## Gallus gallus DNAJA4, DnaJ heat shock protein family (Hsp40) member A4

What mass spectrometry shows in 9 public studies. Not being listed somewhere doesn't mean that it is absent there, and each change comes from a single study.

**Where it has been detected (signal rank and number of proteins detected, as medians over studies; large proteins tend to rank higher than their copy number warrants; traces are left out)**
* chondrogenic micromass culture [rank 730 of 5900 (1 study)]
* DT40 cells [rank 740 of 5100 (2 studies, 400 to 1100)]
* midbrain [rank 860 of 5800 (1 study)]
* bursa of Fabricius (Gallus gallus with Reticuloendotheliosis virus) [rank 990 of 5600 (1 study)]
* brain [rank 1500 of 6300 (1 study)]
* liver [rank 1700 of 5300 (1 study)]

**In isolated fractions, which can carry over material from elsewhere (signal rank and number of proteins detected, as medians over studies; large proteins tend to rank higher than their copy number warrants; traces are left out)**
* DT40 cells, chromatin [rank 750 of 4200 (1 study)]

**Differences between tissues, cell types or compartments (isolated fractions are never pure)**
* migrasomes (collagen) vs cell body [Gallus gallus embryo cells]: 1.4× lower (n=3)
* migrasomes (trypsin) vs cell body [Gallus gallus embryo cells]: 1.3× lower (n=2)

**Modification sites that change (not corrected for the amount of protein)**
* S377 phosphorylation (A0A1D5NYA8): 4 h incubation at 37.8 °C vs diapause [chicken embryos (blastoderm)]: 1.6× lower (n=3)